## Ixodes ricinus A0A0K8RKN6 (Putative hydroxyacylglutathione hydrolase)

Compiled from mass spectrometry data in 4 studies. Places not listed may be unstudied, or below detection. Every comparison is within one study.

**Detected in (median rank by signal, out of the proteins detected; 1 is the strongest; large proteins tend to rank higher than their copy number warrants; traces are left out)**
* midgut — no. 110 of 620 (4 studies, 71 to 190)

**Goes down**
* fully fed vs unfed [midgut of Ixodes ricinus nymphs]: 3.1x (n=3)
* 1 day of feeding vs unfed [midgut of adult female Ixodes ricinus ticks]: 1.7x (n=3)
* 3 days of feeding vs unfed [midgut of adult female Ixodes ricinus ticks]: 3.1x (n=3)
* 5 days of feeding vs unfed [midgut of adult female Ixodes ricinus ticks]: 4.9x (n=3)
* 4 days after detachment vs unfed [midgut of adult female Ixodes ricinus ticks]: 4.8x (n=3); this study has 2 more such comparisons